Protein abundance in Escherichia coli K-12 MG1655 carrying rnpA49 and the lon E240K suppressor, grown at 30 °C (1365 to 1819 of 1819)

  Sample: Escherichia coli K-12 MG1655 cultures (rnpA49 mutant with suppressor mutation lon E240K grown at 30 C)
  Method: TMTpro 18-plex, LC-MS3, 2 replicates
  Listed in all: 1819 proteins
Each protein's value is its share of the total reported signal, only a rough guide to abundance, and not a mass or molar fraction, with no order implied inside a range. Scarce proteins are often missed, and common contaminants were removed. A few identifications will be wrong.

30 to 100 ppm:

| gene name | protein |
| --- | --- |
| aaaT | L-amino acid N-acetyltransferase AaaT |
| aaeA | p-hydroxybenzoic acid efflux pump subunit AaeA |
| aceK | Isocitrate dehydrogenase kinase/phosphatase |
| acpH | Acyl carrier protein phosphodiesterase |
| actP | Cation/acetate symporter ActP |
| ada | Bifunctional transcriptional activator/DNA repair enzyme Ada |
| ade | Adenine deaminase |
| allB | Allantoinase |
| alx | Putative membrane-bound redox modulator Alx |
| ampH | D-alanyl-D-alanine-carboxypeptidase/endopeptidase AmpH |
| araA | L-arabinose isomerase |
| argD | Acetylornithine/succinyldiaminopimelate aminotransferase |
| argR | Arginine repressor |
| arnA | Bifunctional polymyxin resistance protein ArnA |
| arsC | Arsenate reductase |
| asnA | Aspartate--ammonia ligase |
| avtA | Valine--pyruvate aminotransferase |
| baeS | Signal transduction histidine-protein kinase BaeS |
| bluR | HTH-type transcriptional repressor BluR |
| btsT | Pyruvate/proton symporter BtsT |
| caiA | Crotonobetainyl-CoA reductase |
| chbB | PTS system N,N'-diacetylchitobiose-specific EIIB component |
| chiA | Probable bifunctional chitinase/lysozyme |
| clcA | H(+)/Cl(-) exchange transporter ClcA |
| comR | HTH-type transcriptional repressor ComR |
| cutC | PF03932 family protein CutC |
| dgcJ | Probable diguanylate cyclase DgcJ |
| dgcP | Diguanylate cyclase DgcP |
| digH | Glycosyl hydrolase DigH |
| dkgB | Methylglyoxal reductase DkgB |
| dnaQ | DNA polymerase III subunit epsilon |
| dnaT | Replication restart protein DnaT |
| dpiA | Transcriptional regulatory protein DpiA |
| dsbD | Thiol:disulfide interchange protein DsbD |
| elyC | Envelope biogenesis factor ElyC |
| entH | Proofreading thioesterase EntH |
| eutB | Ethanolamine ammonia-lyase large subunit |
| eutC | Ethanolamine ammonia-lyase small subunit |
| evgS | Sensor protein EvgS |
| fabR | HTH-type transcriptional repressor FabR |
| fadM | Long-chain acyl-CoA thioesterase FadM |
| fadR | Fatty acid metabolism regulator protein |
| fdoI | Formate dehydrogenase, cytochrome b556(fdo) subunit |
| fhuC | Iron(3+)-hydroxamate import ATP-binding protein FhuC |
| fimB | Type 1 fimbriae regulatory protein FimB |
| fimC | Chaperone protein FimC |
| flu | Antigen 43 |
| fsaA | Fructose-6-phosphate aldolase 1 |
| ftsI | Peptidoglycan D,D-transpeptidase FtsI |
| fumB | Fumarate hydratase class I, anaerobic |
| galR | HTH-type transcriptional regulator GalR |
| garK | Glycerate 2-kinase |
| gcvA | Glycine cleavage system transcriptional activator |
| glpT | Glycerol-3-phosphate transporter |
| gnsA | Protein GnsA |
| gntK | Thermoresistant gluconokinase |
| gph | Phosphoglycolate phosphatase |
| gpsA | Glycerol-3-phosphate dehydrogenase [NAD(P)+] |
| hemA | Glutamyl-tRNA reductase |
| hxpA | Hexitol phosphatase A |
| hyaB | Hydrogenase-1 large chain |
| hybA | Hydrogenase-2 operon protein HybA |
| hybD | Hydrogenase 2 maturation protease |
| iadA | Isoaspartyl dipeptidase |
| iclR | Transcriptional repressor IclR |
| idnO | 5-keto-D-gluconate 5-reductase |
| ilvG | Acetolactate synthase isozyme 2 large subunit |
| ilvY | HTH-type transcriptional regulator IlvY |
| insL2 | Putative transposase InsL for insertion sequence element IS186B |
| intF | Prophage integrase IntF |
| iscA | Iron-binding protein IscA |
| ispE | 4-diphosphocytidyl-2-C-methyl-D-erythritol kinase |
| ispU | Ditrans,polycis-undecaprenyl-diphosphate synthase ((2E,6E)-farnesyl-diphosphate specific) |
| kdpD | Sensor protein KdpD |
| kdpE | KDP operon transcriptional regulatory protein KdpE |
| kduD | 2-dehydro-3-deoxy-D-gluconate 5-dehydrogenase |
| kptA | RNA 2'-phosphotransferase |
| lacZ | Beta-galactosidase |
| lapB | Lipopolysaccharide assembly protein B |
| ldcC | Constitutive lysine decarboxylase |
| lplA | Lipoate-protein ligase A |
| lpoB | Penicillin-binding protein activator LpoB |
| lptC | Lipopolysaccharide export system protein LptC |
| lpxK | Tetraacyldisaccharide 4'-kinase |
| lsrA | Autoinducer 2 import ATP-binding protein LsrA |
| lysA | Diaminopimelate decarboxylase |
| maa | Maltose O-acetyltransferase |
| malY | Protein MalY |
| mdlA | Multidrug resistance-like ATP-binding protein MdlA |
| menA | 1,4-dihydroxy-2-naphthoate octaprenyltransferase |
| mepA | Penicillin-insensitive murein endopeptidase |
| mepM | Murein DD-endopeptidase MepM |
| mngR | Mannosyl-D-glycerate transport/metabolism system repressor MngR |
| msrC | Free methionine-R-sulfoxide reductase |
| mtgA | Biosynthetic peptidoglycan transglycosylase |
| murD | UDP-N-acetylmuramoylalanine--D-glutamate ligase |
| murJ | Lipid II flippase MurJ |
| mutY | Adenine DNA glycosylase |
| nagK | N-acetyl-D-glucosamine kinase |
| nanY | 2,7-anhydro-N-acetylneuraminate hydratase |
| narP | Nitrate/nitrite response regulator protein NarP |
| narY | Respiratory nitrate reductase 2 beta chain |
| nemR | HTH-type transcriptional repressor NemR |
| nlpA | Lipoprotein 28 |
| nlpI | Lipoprotein NlpI |
| nnr | Bifunctional NAD(P)H-hydrate repair enzyme Nnr |
| nudE | ADP compounds hydrolase NudE |
| nudJ | Phosphatase NudJ |
| opgE | Phosphoethanolamine transferase OpgE |
| paaX | Transcriptional repressor PaaX |
| pabA | Aminodeoxychorismate synthase component 2 |
| pabC | Aminodeoxychorismate lyase |
| pdeA | Probable cyclic di-GMP phosphodiesterase PdeA |
| pdeB | Probable cyclic di-GMP phosphodiesterase PdeB |
| pdeL | Cyclic di-GMP phosphodiesterase PdeL |
| pdhR | Pyruvate dehydrogenase complex repressor |
| pheP | Phenylalanine-specific permease |
| phoQ | Sensor protein PhoQ |
| pldA | Phospholipase A1 |
| plsX | Phosphate acyltransferase |
| pmrD | Signal transduction protein PmrD |
| pncC | Nicotinamide-nucleotide amidohydrolase PncC |
| polB | DNA polymerase II |
| ppsR | Phosphoenolpyruvate synthase regulatory protein |
| pqqL | Probable zinc protease PqqL |
| priA | Replication restart protein PriA |
| prlF | Antitoxin PrlF |
| pspE | Thiosulfate sulfurtransferase PspE |
| pspF | Psp operon transcriptional activator |
| ptrB | Protease 2 |
| purK | N5-carboxyaminoimidazole ribonucleotide synthase |
| puuC | NADP/NAD-dependent aldehyde dehydrogenase PuuC |
| pxpA | 5-oxoprolinase subunit A |
| pyrE | Orotate phosphoribosyltransferase |
| queD | 6-carboxy-5,6,7,8-tetrahydropterin synthase |
| rbsD | D-ribose pyranase |
| rbsK | Ribokinase |
| rcnB | Nickel/cobalt homeostasis protein RcnB |
| relB | Antitoxin RelB |
| rfbC | dTDP-4-dehydrorhamnose 3,5-epimerase |
| rfbX | Putative O-antigen transporter |
| ribB | 3,4-dihydroxy-2-butanone 4-phosphate synthase |
| rnm | 5'-3' exoribonuclease Rnm |
| rsd | Regulator of sigma D |
| rseA | Anti-sigma-E factor RseA |
| rsmE | Ribosomal RNA small subunit methyltransferase E |
| rspR | HTH-type transcriptional repressor RspR |
| rstB | Sensor protein RstB |
| ruvC | Crossover junction endodeoxyribonuclease RuvC |
| scpB | Methylmalonyl-CoA decarboxylase |
| selU | tRNA 2-selenouridine synthase |
| sfsA | Sugar fermentation stimulation protein A |
| sfsB | Sugar fermentation stimulation protein B |
| smrA | Probable DNA endonuclease SmrA |
| surE | 5'/3'-nucleotidase SurE |
| tesA | Thioesterase 1/protease 1/lysophospholipase L1 |
| thiB | Thiamine-binding periplasmic protein |
| thiD | Hydroxymethylpyrimidine/phosphomethylpyrimidine kinase |
| thiF | Sulfur carrier protein ThiS adenylyltransferase |
| tilS | tRNA(Ile)-lysidine synthase |
| tonB | Protein TonB |
| trpE | Anthranilate synthase component 1 |
| tsaC | Threonylcarbamoyl-AMP synthase |
| tsuA | Thiosulfate transporter TsuA |
| ubiF | 3-demethoxyubiquinol 3-hydroxylase |
| ugpQ | Glycerophosphodiester phosphodiesterase, cytoplasmic |
| uhpB | Signal transduction histidine-protein kinase/phosphatase UhpB |
| uspG | Universal stress protein UP12 |
| xdhD | Probable hypoxanthine oxidase XdhD |
| xylA | Xylose isomerase |
| xylB | Xylulose kinase |
| xylF | D-xylose-binding periplasmic protein |
| yacC | Uncharacterized protein YacC |
| yacL | UPF0231 protein YacL |
| yagF | D-xylonate dehydratase YagF |
| ybaQ | Uncharacterized HTH-type transcriptional regulator YbaQ |
| ybaV | Uncharacterized protein YbaV |
| ybgA | Uncharacterized protein YbgA |
| ybhC | Putative acyl-CoA thioester hydrolase YbhC |
| ybhF | Probable multidrug ABC transporter ATP-binding protein YbhF |
| ybhP | Uncharacterized protein YbhP |
| ybjD | Uncharacterized protein YbjD |
| ybjJ | Inner membrane protein YbjJ |
| ybjT | Putative NAD(P)-binding protein YbjT |
| ycfL | Uncharacterized protein YcfL |
| ycgB | Uncharacterized protein YcgB |
| ycgN | UPF0260 protein YcgN |
| ycjF | UPF0283 membrane protein YcjF |
| ydbH | Probable phospholipid transport protein YdbH |
| ydcH | Uncharacterized protein YdcH |
| ydcI | Uncharacterized HTH-type transcriptional regulator YdcI |
| ydcK | Uncharacterized acetyltransferase YdcK |
| yddE | Uncharacterized isomerase YddE |
| ydeJ | Protein YdeJ |
| ydeN | Uncharacterized sulfatase YdeN |
| ydjF | Uncharacterized HTH-type transcriptional regulator YdjF |
| ydjY | Uncharacterized protein YdjY |
| yeaD | Putative glucose-6-phosphate 1-epimerase |
| yeaE | Methylglyoxal reductase YeaE |
| yegR | Uncharacterized protein YegR |
| yegU | Uncharacterized protein YegU |
| yehX | Glycine betaine uptake system ATP-binding protein YehX |
| yejF | Uncharacterized ABC transporter ATP-binding protein YejF |
| yfaZ | Outer membrane protein YfaZ |
| yfcH | Epimerase family protein YfcH |
| yfhH | Uncharacterized HTH-type transcriptional regulator YfhH |
| yfjD | UPF0053 inner membrane protein YfjD |
| ygfK | Putative oxidoreductase YgfK |
| ygfX | Inner membrane protein YgfX |
| yggT | Uncharacterized protein YggT |
| yggU | UPF0235 protein YggU |
| ygjP | UTP pyrophosphatase |
| ygjR | Uncharacterized oxidoreductase YgjR |
| yhbP | UPF0306 protein YhbP |
| yheT | Putative esterase YheT |
| yiaG | Uncharacterized HTH-type transcriptional regulator YiaG |
| yieE | Uncharacterized protein YieE |
| yieH | 6-phosphogluconate phosphatase |
| yihL | Uncharacterized HTH-type transcriptional regulator YihL |
| yjaH | Uncharacterized protein YjaH |
| yjbB | Putative inorganic phosphate export protein YjbB |
| yjbQ | UPF0047 protein YjbQ |
| yjfP | Esterase YjfP |
| yjhP | Uncharacterized protein YjhP |
| yjiN | Uncharacterized protein YjiN |
| yjjG | Pyrimidine 5'-nucleotidase YjjG |
| ykgE | Uncharacterized protein YkgE |
| ykgF | Uncharacterized electron transport protein YkgF |
| ykgG | Uncharacterized protein YkgG |
| yliI | Aldose sugar dehydrogenase YliI |
| ynaI | Low conductance mechanosensitive channel YnaI |
| yncG | Uncharacterized GST-like protein YncG |
| ynfD | Uncharacterized protein YnfD |
| yniB | Uncharacterized protein YniB |
| yoaA | ATP-dependent DNA helicase YoaA |
| yoaB | RutC family protein YoaB |
| yoaC | Uncharacterized protein YoaC |
| yobA | Protein YobA |
| ypfH | Esterase YpfH |
| ypfN | UPF0370 protein YpfN |
| yqeA | Carbamate kinase-like protein YqeA |
| yqgF | Putative pre-16S rRNA nuclease |
| yqhA | UPF0114 protein YqhA |
| yqjE | Inner membrane protein YqjE |
| yqjH | NADPH-dependent ferric-chelate reductase |
| ytfB | Cell division protein YtfB |
| zapA | Cell division protein ZapA |
| zapE | Cell division protein ZapE |
| zntR | HTH-type transcriptional regulator ZntR |
| znuC | Zinc import ATP-binding protein ZnuC |
| zraR | Transcriptional regulatory protein ZraR |

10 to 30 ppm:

| symbol | protein name |
| --- | --- |
| ampG | Anhydromuropeptide permease |
| ansP | L-asparagine permease |
| appA | Phytase AppA |
| argB | Acetylglutamate kinase |
| aroF | Phospho-2-dehydro-3-deoxyheptonate aldolase, Tyr-sensitive |
| arsR | Arsenical resistance operon repressor |
| astA | Arginine N-succinyltransferase |
| astE | Succinylglutamate desuccinylase |
| bcsE | Cyclic di-GMP binding protein BcsE |
| bioA | Adenosylmethionine-8-amino-7-oxononanoate aminotransferase |
| birA | Bifunctional ligase/repressor BirA |
| borD | Prophage lipoprotein Bor homolog |
| bsmA | Lipoprotein BsmA |
| cadC | Transcriptional activator CadC |
| cbl | HTH-type transcriptional regulator cbl |
| ccmF | Cytochrome c-type biogenesis protein CcmF |
| cdh | CDP-diacylglycerol pyrophosphatase |
| chaA | Sodium-potassium/proton antiporter ChaA |
| chbG | Chitooligosaccharide deacetylase |
| cho | Excinuclease cho |
| cobT | Nicotinate-nucleotide--dimethylbenzimidazole phosphoribosyltransferase |
| corA | Magnesium transport protein CorA |
| csiE | Stationary phase-inducible protein CsiE |
| cvpA | Colicin V production protein |
| cydC | Glutathione/L-cysteine transport system ATP-binding/permease protein CydC |
| dbpA | ATP-dependent RNA helicase DbpA |
| dgoD | D-galactonate dehydratase |
| dgoR | Galactonate operon transcriptional repressor |
| dgt | Deoxyguanosinetriphosphate triphosphohydrolase |
| dhaR | PTS-dependent dihydroxyacetone kinase operon regulatory protein |
| dicA | HTH-type transcriptional regulator DicA |
| dmlA | D-malate dehydrogenase [decarboxylating] |
| dmsD | Tat proofreading chaperone DmsD |
| dppC | Dipeptide transport system permease protein DppC |
| ebgA | Evolved beta-galactosidase subunit alpha |
| etk | Tyrosine-protein kinase etk |
| fhuF | Ferric siderophore reductase |
| fliC | Flagellin |
| frmR | Transcriptional repressor FrmR |
| ftsB | Cell division protein FtsB |
| ftsW | Probable peptidoglycan glycosyltransferase FtsW |
| galP | Galactose-proton symporter |
| galS | HTH-type transcriptional regulator GalS |
| garD | Galactarate dehydratase (L-threo-forming) |
| gfcE | Putative polysaccharide export protein GfcE |
| glcC | Glc operon transcriptional activator |
| glcG | Protein GlcG |
| glnP | Glutamine transport system permease protein GlnP |
| glpA | Anaerobic glycerol-3-phosphate dehydrogenase subunit A |
| glrK | Sensor histidine kinase GlrK |
| glrR | Transcriptional regulatory protein GlrR |
| hemD | Uroporphyrinogen-III synthase |
| hemF | Oxygen-dependent coproporphyrinogen-III oxidase |
| hisP | Histidine/lysine/arginine/ornithine transport ATP-binding protein HisP |
| hisQ | Histidine/lysine/arginine/ornithine transport system permease protein HisQ |
| holA | DNA polymerase III subunit delta |
| htrL | Protein HtrL |
| hypB | Hydrogenase maturation factor HypB |
| hypE | Carbamoyl dehydratase HypE |
| iaaA | Isoaspartyl peptidase |
| iap | Alkaline phosphatase isozyme conversion protein |
| insI1 | Transposase InsI for insertion sequence element IS30A |
| intA | Prophage integrase IntA |
| intZ | Prophage integrase IntZ |
| iscX | Protein IscX |
| kdpA | Potassium-transporting ATPase potassium-binding subunit |
| kdpB | Potassium-transporting ATPase ATP-binding subunit |
| ldcA | Murein tetrapeptide carboxypeptidase |
| leuB | 3-isopropylmalate dehydrogenase |
| lhr | Lhr helicase/uracil glycosylase |
| lrhA | Probable HTH-type transcriptional regulator LrhA |
| mdtB | Multidrug resistance protein MdtB |
| menC | o-succinylbenzoate synthase |
| menD | 2-succinyl-5-enolpyruvyl-6-hydroxy-3-cyclohexene-1-carboxylate synthase |
| menE | 2-succinylbenzoate--CoA ligase |
| mepS | Murein DD-endopeptidase MepS/Murein LD-carboxypeptidase |
| metAS | Homoserine O-succinyltransferase |
| mhpR | DNA-binding transcriptional activator MhpR |
| mliC | Membrane-bound lysozyme inhibitor of C-type lysozyme |
| nanM | N-acetylneuraminate epimerase |
| narK | Nitrate/nitrite antiporter NarK |
| narU | Nitrate/nitrite transporter NarU |
| nmpC | Putative outer membrane porin protein NmpC |
| nudL | Uncharacterized Nudix hydrolase NudL |
| paoB | Aldehyde oxidoreductase FAD-binding subunit PaoB |
| pdeN | Probable cyclic di-GMP phosphodiesterase PdeN |
| pncA | Nicotinamidase |
| prpB | 2-methylisocitrate lyase |
| pstA | Phosphate transport system permease protein PstA |
| psuG | Pseudouridine-5'-phosphate glycosidase |
| puuD | Gamma-glutamyl-gamma-aminobutyrate hydrolase PuuD |
| qseC | Sensor protein QseC |
| recN | DNA repair protein RecN |
| recQ | ATP-dependent DNA helicase RecQ |
| recR | Recombination protein RecR |
| rihC | Non-specific ribonucleoside hydrolase RihC |
| rlmC | 23S rRNA (uracil(747)-C(5))-methyltransferase RlmC |
| rnlA | mRNA endoribonuclease toxin LS |
| sdhC | Succinate dehydrogenase cytochrome b556 subunit |
| sgrR | HTH-type transcriptional regulator SgrR |
| sufE | Cysteine desulfuration protein SufE |
| trpR | Trp operon repressor |
| tsgA | Protein TsgA |
| uacR | Putative uric acid sigma-54-dependent transcriptional regulator UacR |
| ubiH | 2-octaprenyl-6-methoxyphenol hydroxylase |
| ubiT | Ubiquinone biosynthesis accessory factor UbiT |
| ugpC | sn-glycerol-3-phosphate import ATP-binding protein UgpC |
| ulaB | Ascorbate-specific PTS system EIIB component |
| vsr | DNA mismatch endonuclease Vsr |
| waaQ | Lipopolysaccharide heptosyltransferase 3 |
| wbbL | Rhamnosyltransferase WbbL |
| wecD | dTDP-fucosamine acetyltransferase |
| xylR | Xylose operon regulatory protein |
| xynR | HTH-type transcriptional regulator XynR |
| yacG | DNA gyrase inhibitor YacG |
| yafV | Omega-amidase YafV |
| yagH | Putative beta-xylosidase |
| yagU | Inner membrane protein YagU |
| yajI | Uncharacterized lipoprotein YajI |
| ybbP | Uncharacterized ABC transporter permease YbbP |
| ybdF | Uncharacterized protein YbdF |
| ybdL | Methionine aminotransferase |
| ycaK | Uncharacterized NAD(P)H oxidoreductase YcaK |
| yccX | Acylphosphatase |
| ycdY | Chaperone protein YcdY |
| yddH | Uncharacterized protein YddH |
| ydiH | Uncharacterized protein YdiH |
| ydiY | Uncharacterized protein YdiY |
| yebV | Uncharacterized protein YebV |
| yecD | Isochorismatase family protein YecD |
| yfcL | Uncharacterized protein YfcL |
| yfcZ | UPF0381 protein YfcZ |
| yfdC | Inner membrane protein YfdC |
| yfeK | Uncharacterized protein YfeK |
| yfeW | Putative D-alanyl-D-alanine carboxypeptidase |
| yfhG | Uncharacterized protein YfhG |
| yfiE | Uncharacterized HTH-type transcriptional regulator YfiE |
| ygeA | Broad specificity amino-acid racemase YgeA |
| yghJ | Putative lipoprotein AcfD homolog |
| yhjD | Inner membrane protein YhjD |
| yiaJ | DNA-binding transcriptional repressor YiaJ |
| yibA | Protein YibA |
| yibF | Uncharacterized GST-like protein YibF |
| yidZ | HTH-type transcriptional regulator YidZ |
| yigZ | IMPACT family member YigZ |
| yjaA | Uncharacterized protein YjaA |
| yjcE | Uncharacterized Na(+)/H(+) exchanger YjcE |
| yjgM | Uncharacterized N-acetyltransferase YjgM |
| yjjI | Uncharacterized protein YjjI |
| yjjJ | Toxin YjjJ |
| ynjA | Uncharacterized protein YnjA |
| yoaE | UPF0053 inner membrane protein YoaE |
| ypdB | Transcriptional regulatory protein YpdB |
| yqeF | Probable acetyl-CoA acetyltransferase |
| yqhC | HTH-type transcriptional regulator YqhC |
| zipA | Cell division protein ZipA |
| zur | Zinc uptake regulation protein |

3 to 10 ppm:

| symbol | protein |
| --- | --- |
| acrD | Probable aminoglycoside efflux pump |
| bcsG | Cellulose biosynthesis protein BcsG |
| cadA | Inducible lysine decarboxylase |
| clsC | Cardiolipin synthase C |
| creC | Sensor protein CreC |
| dcuS | Sensor histidine kinase DcuS |
| fecR | Ferric citrate uptake sigma factor regulator FecR |
| frlB | Fructoselysine 6-phosphate deglycase |
| fryA | Multiphosphoryl transfer protein 1 |
| glnL | Sensory histidine kinase/phosphatase NtrB |
| gltP | Proton/glutamate-aspartate symporter |
| hyaE | Hydrogenase-1 operon protein HyaE |
| lpxH | UDP-2,3-diacylglucosamine hydrolase |
| malI | Maltose regulon regulatory protein MalI |
| mcrC | Type IV methyl-directed restriction enzyme EcoKMcrBC |
| menI | 1,4-dihydroxy-2-naphthoyl-CoA hydrolase |
| mtfA | Mlc titration factor A |
| narQ | Nitrate/nitrite sensor protein NarQ |
| narV | Respiratory nitrate reductase 2 gamma chain |
| nirB | Nitrite reductase (NADH) large subunit |
| paaJ | 3-oxoadipyl-CoA/3-oxo-5,6-dehydrosuberyl-CoA thiolase |
| phoA | Alkaline phosphatase |
| ptsA | Multiphosphoryl transfer protein 2 |
| puuB | Gamma-glutamylputrescine oxidoreductase |
| puuE | 4-aminobutyrate aminotransferase PuuE |
| rbbA | Ribosome-associated ATPase |
| rluE | Ribosomal large subunit pseudouridine synthase E |
| sbcB | Exodeoxyribonuclease I |
| sixA | Phosphohistidine phosphatase SixA |
| tdcE | PFL-like enzyme TdcE |
| uspC | Universal stress protein C |
| ybbJ | Inner membrane protein YbbJ |
| ychN | Protein YchN |
| yddM | Uncharacterized HTH-type transcriptional regulator YddM |
| ydiK | Putative transport protein YdiK |
| ydjG | NADH-specific methylglyoxal reductase |
| yedJ | Uncharacterized protein YedJ |
| yehR | Uncharacterized lipoprotein YehR |
| yejA | Uncharacterized protein YejA |
| yghG | Lipoprotein YghG |
| yhjC | Uncharacterized HTH-type transcriptional regulator YhjC |
| yjaB | Peptidyl-lysine N-acetyltransferase YjaB |
| ysgA | Putative carboxymethylenebutenolidase |

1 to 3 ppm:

| symbol | name |
| --- | --- |
| bcsB | Cyclic di-GMP-binding protein |
| nuoG | NADH-quinone oxidoreductase subunit G |
| trmO | tRNA (adenine(37)-N6)-methyltransferase |
| yddB | Uncharacterized protein YddB |